Title: Arabidopsis thaliana EIF5B1 Eukaryotic translation initiation factor 5B

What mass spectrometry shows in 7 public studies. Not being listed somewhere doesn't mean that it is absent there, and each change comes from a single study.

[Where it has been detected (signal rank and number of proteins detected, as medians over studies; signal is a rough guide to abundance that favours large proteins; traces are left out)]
mature pollen [rank 1300 of 3700 (1 study)]
seed [rank 2600 of 7800 (1 study)]
seedling [rank 2000 of 3800 (3 studies, 1200 to 2100)]

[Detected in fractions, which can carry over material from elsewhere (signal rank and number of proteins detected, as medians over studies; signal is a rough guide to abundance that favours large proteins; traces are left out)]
cell suspension culture, soluble fraction [rank 1300 of 6000 (1 study)]
seed, polysomes [rank 1600 of 5300 (1 study)]
seed, monosomes [rank 1800 of 6300 (1 study)]